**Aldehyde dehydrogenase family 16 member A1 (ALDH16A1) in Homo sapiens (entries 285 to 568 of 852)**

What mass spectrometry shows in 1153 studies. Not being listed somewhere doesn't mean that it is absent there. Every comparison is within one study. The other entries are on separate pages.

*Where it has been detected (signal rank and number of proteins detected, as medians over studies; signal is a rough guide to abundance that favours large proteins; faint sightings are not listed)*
activated CD4+ T cells: no. 1400 of 3400 (1 study)
prostate cancer organoids: no. 2000 of 7100 (1 study)
colon mucosa: no. 1500 of 3700 (4 studies, 1300 to 1900)
cancer-associated fibroblasts: no. 2000 of 6700 (2 studies, 1400 to 2500)
nasal secretions: no. 900 of 1400 (1 study)
A2780 cells: no. 2100 of 7300 (3 studies, 1700 to 3300)
osteoblasts: no. 2000 of 7100 (1 study)
cholangiocytes: no. 2100 of 7500 (1 study)
iPSC-derived endothelial cells: no. 2000 of 6700 (1 study)
pancreatic tumor: no. 1700 of 5100 (4 studies, 1300 to 1900)
lung airway cells: no. 930 of 1500 (1 study)
meibomian gland carcinoma cells: no. 1500 of 3800 (1 study)
lung endothelial cells: no. 2200 of 8500 (1 study)
exocrine pancreas parenchyma: no. 1200 of 2500 (1 study)
MCF7 and T47D cells: no. 2100 of 7400 (1 study)
renal proximal tubular epithelial cells (Homo sapiens with BK polyomavirus): no. 2100 of 7500 (1 study)
infected red blood cells (Plasmodium falciparum with Homo sapiens): no. 1100 of 1900 (1 study)
skull: no. 1600 of 4200 (2 studies, 1200 to 1900)
kidney tubular epithelial cells: no. 2300 of 9200 (1 study)
skin: no. 1400 of 3400 (11 studies, middle half 1200 to 1600)
ovarian carcinoma: no. 1600 of 4400 (1 study)
olfactory neuroepithelial cells: no. 1300 of 2900 (1 study)
T47D cells: no. 1800 of 5200 (6 studies, 1600 to 2100)
lung alveoli: no. 1000 of 1700 (1 study)
liver metastasis: no. 2100 of 7000 (1 study)
iPSC-derived neural cells: no. 2200 of 8300 (1 study)
HEL92.1.7 cells: no. 1900 of 5800 (1 study)
SK-OV-3 cells: no. 1700 of 4800 (3 studies, 1500 to 2600)
AGS cells: no. 1800 of 5300 (3 studies, 1600 to 2500)
Panc 10.05 cells: no. 1800 of 5500 (1 study)
Huh7 cells (Homo sapiens with SARS coronavirus): no. 2000 of 6500 (1 study)
A375R cells: no. 1800 of 5600 (1 study)
monocyte-derived dendritic cells: no. 1100 of 2100 (1 study)
iPSC-derived myoblasts: no. 1900 of 5700 (1 study)
CD8+ T cells: no. 1200 of 2400 (2 studies, 1100 to 1300)
NB1 cells: no. 2300 of 8300 (2 studies, 2000 to 2500)
epithelium overlying fibroblastic foci: no. 1200 of 2500 (1 study)
iPSC-derived dopaminergic neurons: no. 2300 of 8800 (1 study)
head and neck squamous cell carcinoma tumor: no. 2400 of 9200 (1 study)
SW48 cells: no. 1400 of 3400 (1 study)
Tig120 fibroblasts: no. 1500 of 3500 (1 study)
iPSC-derived astrocytes (Homo sapiens with JC polyomavirus): no. 2200 of 7600 (1 study)
liver spheroids: no. 1900 of 5900 (1 study)
kidney: no. 1500 of 3600 (6 studies, 1000 to 2300)
A549 cells (Homo sapiens with Severe acute respiratory syndrome coronavirus 2): no. 1600 of 4100 (4 studies, 880 to 1700)
low-grade serous ovarian cancer cells: no. 1500 of 3400 (1 study)
HPAF-II cells: no. 1300 of 2700 (3 studies, 1300 to 2500)
SK-MEL-2 cells: no. 2000 of 6600 (1 study)
HBEC3-KT cells: no. 1700 of 4600 (1 study)
endometrium: no. 1600 of 4000 (1 study)
umbilical vein endothelial cells: no. 1900 of 5600 (4 studies, 1700 to 2300)
urothelial tumor cells: no. 1500 of 3700 (1 study)
synovial fibroblasts: no. 1900 of 6000 (1 study)
mitral valve: no. 1400 of 3000 (1 study)
hematopoietic stem cells: no. 1500 of 3500 (1 study)
lung: no. 1500 of 3400 (9 studies, middle half 1400 to 1600)
hepatic stellate cells: no. 2000 of 6400 (1 study)
colon submucosa/wall: no. 1400 of 3000 (1 study)
LUHMES cells: no. 1700 of 4700 (2 studies, 1500 to 2000)
SH-SY5Y cells: no. 2200 of 7300 (14 studies, middle half 2100 to 2500)
pericytes: no. 2000 of 6500 (1 study)
NT2-D1 cells: no. 1800 of 4800 (1 study)
1321N1 cells: no. 2600 of 11000 (1 study)
glioblastoma cells: no. 2000 of 6400 (5 studies, 1500 to 2500)
skeletal muscle: no. 1700 of 4700 (3 studies, 100 to 2500)
skin organoid epidermis: no. 2100 of 7100 (1 study)
luminal progenitor cells: no. 2000 of 5800 (1 study)
meninges: no. 1300 of 2800 (2 studies, 1100 to 1600)
diffuse intrinsic pontine glioma cells: no. 1300 of 2600 (1 study)
colon: no. 1700 of 4400 (7 studies, 960 to 2000)
MDA-MB-231 cells: no. 1800 of 4700 (33 studies, middle half 1600 to 2100)
QBI-293 cells: no. 2200 of 7000 (1 study)
HUVEC: no. 2000 of 6300 (6 studies, 1100 to 4700)
LGG275 astrocytoma cells: no. 1900 of 5300 (1 study)
bone marrow mesenchymal stem cells: no. 1900 of 5500 (2 studies, 1500 to 2400)
induced neurons: no. 2000 of 5900 (5 studies, 1600 to 2700)
ABC-1 cells: no. 1500 of 3300 (1 study)
pancreatic islets: no. 1800 of 4700 (3 studies, 990 to 2100)
peripheral blood leukocytes: no. 1600 of 4100 (1 study)
CFPAC-1 cells: no. 1200 of 2300 (1 study)
pancreatic stroma: no. 1900 of 5300 (1 study)
THP-1 macrophages (Homo sapiens with Vaccinia virus): no. 2200 of 7200 (1 study)
SQ20B cells: no. 1500 of 3200 (1 study)
colon goblet cells: no. 2100 of 6800 (1 study)
HGEK-16 gingival keratinocytes (Homo sapiens with Aggregatibacter actinomycetemcomitans): no. 1500 of 3300 (1 study)
brainstem organoids: no. 1400 of 3000 (1 study)
liver endothelial cells: no. 2400 of 8400 (1 study)
HPDE cells: no. 1300 of 2500 (1 study)
naive pluripotent stem cells: no. 1700 of 4300 (1 study)
aortic endothelial cells: no. 2000 of 6100 (2 studies, 1600 to 2500)
low-grade serous ovarian carcinoma cell lines: no. 1900 of 5500 (1 study)
JHOC-5 cells: no. 2200 of 6900 (2 studies, 1900 to 2400)
MCF10A cells: no. 1800 of 4500 (10 studies, middle half 1400 to 2500)
MRC-5 cells: no. 2000 of 5900 (1 study)
IGROV1 cells: no. 1900 of 5200 (1 study)
cardiac endothelial cells: no. 2400 of 8400 (1 study)
kidney tubulointerstitium: no. 2200 of 6800 (1 study)
Huh1 cells: no. 2000 of 5900 (2 studies, 1900 to 2100)
cancer cell lines: no. 2200 of 6900 (2 studies, 1800 to 2600)
A549-ACE2 cells (Homo sapiens with Severe acute respiratory syndrome-related coronavirus): no. 2000 of 5700 (1 study)
A549 cells (Homo sapiens with Influenza A virus): no. 2200 of 7100 (4 studies, 1300 to 3500)
A549-ACE2 cells: no. 2000 of 5700 (3 studies, 1100 to 2800)
Huh7 cells (Homo sapiens with MERS coronavirus): no. 2200 of 6900 (1 study)
iPSC-derived retinal pigment epithelium: no. 2300 of 7600 (1 study)
mural thrombus: no. 1100 of 1700 (1 study)
ChiPS4 cells: no. 1700 of 3900 (1 study)
keratinocytes: no. 1700 of 4200 (4 studies, 1300 to 2400)
cerebral organoids: no. 2100 of 6100 (7 studies, 1200 to 2800)
pelvis bone marrow: no. 2000 of 5500 (1 study)
SUM159PT cells: no. 2000 of 5600 (5 studies, 1600 to 4000)
HPAC cells: no. 1700 of 4300 (2 studies, 1200 to 2300)
SW620 cells: no. 2200 of 6700 (4 studies, 1700 to 3000)
SK-N-SH cells (Homo sapiens with Japanese encephalitis virus): no. 1500 of 3200 (1 study)
MRC-5 cells (Homo sapiens with Simian adenovirus Y25 with Severe acute respiratory syndrome coronavirus 2): no. 2100 of 5900 (1 study)
P12-ICHIKAWA cells: no. 1500 of 3300 (1 study)
293T cells: no. 2000 of 5400 (2 studies, 1900 to 2000)
LM3 cells: no. 2000 of 5300 (1 study)
A431/CCKBR cells: no. 1600 of 3500 (1 study)
OVCAR-8 cells: no. 2100 of 6300 (2 studies, 1800 to 2400)
sonicate fluid: no. 1400 of 2700 (1 study)
dermal fibroblasts: no. 2000 of 5300 (8 studies, middle half 1800 to 2700)
dental pulp stem cells: no. 1800 of 4400 (1 study)
NCI-H2030 cells: no. 2000 of 5600 (2 studies, 1500 to 2500)
MEG-01 cells: no. 2300 of 7300 (2 studies, 1700 to 3000)
pelvis: no. 2000 of 5400 (1 study)
143B cells: no. 1800 of 4500 (1 study)
uterine fluid: no. 1300 of 2400 (1 study)
gastric cancer cell lines: no. 2300 of 7500 (1 study)
EA.hy926 cells: no. 2400 of 7900 (2 studies, 1700 to 3100)
Caco-2 cells (Homo sapiens with Severe acute respiratory syndrome coronavirus 2): no. 1900 of 5100 (4 studies, 1200 to 2500)
SK-N-SH cells: no. 1600 of 3300 (1 study)
C3A cells: no. 1600 of 3400 (1 study)
thymus: no. 1500 of 3100 (1 study)
pancreatic tumor epithelium: no. 1500 of 3200 (1 study)
SUIT-2 cells: no. 1400 of 2500 (1 study)
HGEK-16 gingival keratinocytes (Homo sapiens with Aggregatibacter aphrophilus): no. 1600 of 3300 (1 study)
UM-UC-3 cells: no. 1800 of 4100 (2 studies, 1600 to 1900)
bone marrow: no. 1700 of 3800 (2 studies, 950 to 2400)
RKO cells: no. 2100 of 5900 (7 studies, 1700 to 2700)
OKF6/TERT1 cells: no. 1800 of 4100 (1 study)
OCI cells: no. 1500 of 2900 (1 study)
embryonic stem cells: no. 2300 of 7200 (5 studies, 1400 to 2700)
adipocytes: no. 1700 of 3700 (2 studies, 1100 to 2300)
blood outgrowth endothelial cells: no. 2500 of 8300 (1 study)
T2 cells: no. 1900 of 4700 (1 study)
urothelial tumoroids: no. 1700 of 3800 (1 study)
HT-1080 cells: no. 1900 of 5000 (5 studies, 1500 to 2000)
visceral adipose tissue: no. 1300 of 2400 (2 studies, 1300 to 1400)
vertebra: no. 2100 of 5700 (1 study)
intrahepatic cholangiocarcinoma cell lines: no. 1400 of 2700 (1 study)
H1944 cells: no. 1400 of 2700 (1 study)
mesangial cells: no. 2300 of 6800 (1 study)
midbrain organoids: no. 2200 of 6300 (1 study)
NALM-6 cells: no. 2500 of 8100 (1 study)
granulosa cells: no. 1900 of 4600 (3 studies, 1500 to 2600)
A549-ACE2 cells (Homo sapiens with Severe acute respiratory syndrome coronavirus 2): no. 2100 of 5700 (3 studies, 1100 to 2900)
KM12C cells: no. 2300 of 6800 (1 study)
PNT1A cells: no. 2000 of 5300 (1 study)
neuroepithelial stem cells: no. 1600 of 3200 (1 study)
brain endothelial cells: no. 2600 of 8500 (1 study)
K562 cells: no. 2200 of 6100 (21 studies, middle half 1600 to 2700)
A-498 cells: no. 2000 of 5300 (2 studies, 1800 to 2300)
KM12 cells: no. 1800 of 4300 (1 study)
OE19 cells: no. 1600 of 3200 (1 study)
pancreatic cancer cells: no. 2200 of 6300 (3 studies, 1800 to 4100)
SK-N-BE(2) cells: no. 2300 of 6800 (2 studies, 2200 to 2500)
tumor interstitial fluid: no. 1300 of 2200 (1 study)
CaOV3 cells: no. 2000 of 5000 (1 study)
SW480 cells: no. 2400 of 6900 (7 studies, 1600 to 3400)
kidney endothelial cells: no. 2600 of 8500 (1 study)
22Rv1 cells: no. 2100 of 5600 (6 studies, 1000 to 2200)
acute myeloid leukemia cells: no. 1900 of 4300 (1 study)
BT40 cells: no. 1900 of 4600 (1 study)
coronary artery smooth muscle cells: no. 1700 of 3600 (2 studies, 1500 to 1900)
Ramos cells: no. 2100 of 5500 (4 studies, 1600 to 2300)
differentiated neural progenitor cells: no. 2200 of 5900 (1 study)
fibroblastic foci: no. 1500 of 2700 (1 study)
A549 cells (Homo sapiens with Human adenovirus C serotype 5): no. 2100 of 5600 (1 study)
NCI-H929 cells: no. 2600 of 8500 (1 study)
SK-N-SH cells (Homo sapiens with Severe acute respiratory syndrome coronavirus 2): no. 2000 of 4600 (1 study)
BT-474 cells: no. 2200 of 5800 (4 studies, 1500 to 2400)
iPSC-derived midbrain progenitor cells: no. 2300 of 6700 (1 study)
MDA-MB-415 cells: no. 1800 of 4000 (1 study)
KM12L4a cells: no. 2200 of 5600 (1 study)
bone marrow mesenchymal stromal cells: no. 2000 of 4800 (2 studies, 1800 to 2200)
RPE1 cells: no. 1800 of 3800 (4 studies, 1700 to 2000)
HFFF-TERT fibroblasts: no. 2400 of 6900 (2 studies)
LP-1 cells: no. 2600 of 8100 (1 study)
HEK293T cells (Homo sapiens with Severe acute respiratory syndrome coronavirus 2): no. 2100 of 5200 (1 study)
JSQ-3 cells: no. 1700 of 3300 (1 study)
iPSC-derived neurons: no. 2500 of 7500 (4 studies, 950 to 3700)
HGEK-16 gingival keratinocytes (Homo sapiens with Aggregatibacter aphrophilus with Aggregatibacter actinomycetemcomitans): no. 1700 of 3300 (1 study)
intestinal organoid monolayers (Homo sapiens with microbial community): no. 2300 of 6300 (1 study)
ERα-CALUX cells: no. 2000 of 4700 (1 study)
A431 cells: no. 2600 of 7900 (3 studies, 1300 to 2800)
tumor-associated macrophages: no. 2000 of 4700 (2 studies, 620 to 3400)
MOLT-16 cells: no. 1700 of 3400 (1 study)
N/TERT keratinocytes: no. 2000 of 4700 (1 study)
epidermal keratinocytes: no. 1700 of 3400 (2 studies, 1300 to 2100)
fibroblasts: no. 2300 of 6000 (4 studies, 1500 to 3200)
ES-2 cells: no. 2000 of 4800 (1 study)
RD cells: no. 2600 of 7700 (2 studies, 2500 to 2600)
AC16 cells: no. 2400 of 6500 (2 studies, 2300 to 2400)
umbilical cord blood: no. 1400 of 2200 (1 study)
SaOS-2 cells: no. 2500 of 7000 (1 study)
Hs 766T cells: no. 1500 of 2700 (1 study)
coronary artery endothelial cells: no. 2000 of 4800 (2 studies, 1600 to 2400)
SEM cells: no. 2700 of 8100 (1 study)
placental villi: no. 1700 of 3200 (1 study)
HFFF-TERT fibroblasts (Homo sapiens with Vaccinia virus): no. 2500 of 6900 (2 studies, 2400 to 2500)
Calu-3 cells (Homo sapiens with Severe acute respiratory syndrome coronavirus 2): no. 2500 of 7400 (4 studies, 1400 to 3400)
SK-N-SH cells (Homo sapiens with West Nile virus): no. 1700 of 3200 (1 study)
oral squamous cell carcinoma: no. 2000 of 4600 (1 study)
metastatic tumor: no. 1300 of 2100 (1 study)
type 2 skeletal muscle fibers: no. 1300 of 1900 (1 study)
Caki-1 cells: no. 1400 of 2200 (1 study)
iPS cells: no. 1800 of 3800 (4 studies, 1000 to 3600)
HEK293 cells: no. 2300 of 6100 (43 studies, middle half 1700 to 2800)
sperm: no. 2100 of 5000 (3 studies, 2000 to 3300)
HFFF-TERT fibroblasts (Homo sapiens with Human betaherpesvirus 5): no. 2500 of 7000 (2 studies, 2300 to 2700)
type 1 skeletal muscle fibers: no. 1300 of 1900 (1 study)
right atrium: no. 2200 of 5200 (2 studies, 2100 to 2200)
OCI-Ly1 cells: no. 2700 of 7900 (1 study)
iPSC-derived cardiomyocyte differentiation culture: no. 2000 of 4400 (1 study)
Jurkat cells: no. 2500 of 6700 (12 studies, middle half 1900 to 3100)
SUP-T1 cells: no. 1700 of 3100 (1 study)
pericytes (Homo sapiens with Severe acute respiratory syndrome coronavirus 2): no. 2400 of 6500 (1 study)
NT2 cells: no. 2400 of 6100 (2 studies, 1500 to 3200)
1411H cells: no. 1400 of 2100 (1 study)
melanoma tumor: no. 1600 of 2700 (1 study)
HPB-ALL cells: no. 1700 of 3200 (1 study)
HGEK-16 gingival keratinocytes: no. 1700 of 3100 (1 study)
DKFZ-BT40 cells: no. 2300 of 5600 (1 study)
vertebra bone marrow: no. 2200 of 5400 (1 study)
HEK293T cells: no. 2300 of 5700 (33 studies, middle half 1800 to 2700)
trophoblast stem cells: no. 2200 of 5200 (2 studies, 2100 to 2300)
GP2d cells: no. 2400 of 6200 (1 study)
PEER cells: no. 1800 of 3400 (1 study)
HPNE cells: no. 2100 of 4900 (1 study)
pancreatic ductal adenocarcinoma xenograft (Homo sapiens with Mus musculus): no. 1600 of 2800 (1 study)
HMEC-1 cells: no. 1800 of 3300 (1 study)
pericytes (Homo sapiens with Human immunodeficiency virus 1 with Severe acute respiratory syndrome coronavirus 2): no. 2500 of 6500 (1 study)
differentiated neurons: no. 1700 of 3200 (1 study)
ALL-SIL cells: no. 1800 of 3300 (1 study)
frontal lobe: no. 1700 of 2900 (1 study)
MEL202 R625G-DEG cells: no. 2800 of 7900 (1 study)
HAP1 cells: no. 2600 of 7000 (12 studies, middle half 2300 to 3100)
MOLT-4 cells: no. 2300 of 5600 (2 studies, 2000 to 2700)
endothelial cells: no. 2000 of 4300 (1 study)
QH cells: no. 1800 of 3500 (1 study)
CD8+ T cell clones: no. 1700 of 2800 (1 study)
1BR3-hTERT cells: no. 2700 of 7400 (1 study)
HK-2 cells (Homo sapiens with Severe acute respiratory syndrome coronavirus 2): no. 2100 of 4300 (1 study)
SeAx cells: no. 1800 of 3500 (1 study)
ovary: no. 1900 of 3600 (2 studies, 1500 to 2200)
MCF-7 cells: no. 2100 of 4700 (29 studies, middle half 1600 to 2600)
fibroblasts (Homo sapiens with Murine respirovirus): no. 2700 of 7300 (1 study)
SW1710 cells: no. 1600 of 2500 (1 study)
SK-BR-3 cells: no. 2100 of 4400 (2 studies, 2000 to 2200)
left atrium: no. 2300 of 5300 (1 study)
iPSC-derived cardiac cells: no. 2600 of 6800 (1 study)
K029A cells: no. 2600 of 6600 (1 study)
retina: no. 2000 of 4100 (2 studies, 1300 to 2700)
DLD-1 cells: no. 2200 of 4600 (7 studies, 1100 to 3100)
CCRF-CEM cells: no. 1900 of 3600 (1 study)
triple-negative breast cancer cells: no. 1500 of 2300 (1 study)
breast: no. 1600 of 2600 (5 studies, 680 to 2000)
colorectal tumor: no. 2100 of 4000 (5 studies, 1200 to 3000)
induced hepatocytes: no. 2500 of 5900 (1 study)
mammary epithelial and breast cancer cell lines: no. 2100 of 4300 (1 study)
U2OS cells: no. 2600 of 6700 (12 studies, middle half 2000 to 3100)
SNU-387 cells: no. 2600 of 6300 (2 studies, 2300 to 2800)
NBL-S cells: no. 2000 of 3900 (1 study)
HLE-B3 cells: no. 2200 of 4600 (1 study)
cortical organoids: no. 2300 of 4900 (4 studies, 1000 to 4000)
prostate: no. 1600 of 2500 (3 studies, 440 to 4000)
T-REx-293 cells: no. 2700 of 7100 (2 studies, 2000 to 3400)
BT-549 cells: no. 2700 of 7000 (3 studies, 2600 to 2800)
cultured breast cell line: no. 2700 of 6900 (1 study)
urothelial cells (Homo sapiens with BK polyomavirus): no. 2800 of 7500 (1 study)
Calu-3 cells: no. 2800 of 7400 (2 studies, 2300 to 3400)
rectal cancer: no. 2100 of 4000 (1 study)
SU.86.86 cells: no. 2900 of 7900 (1 study)
iPSC-derived astrocytes: no. 2700 of 6900 (3 studies, 2600 to 3800)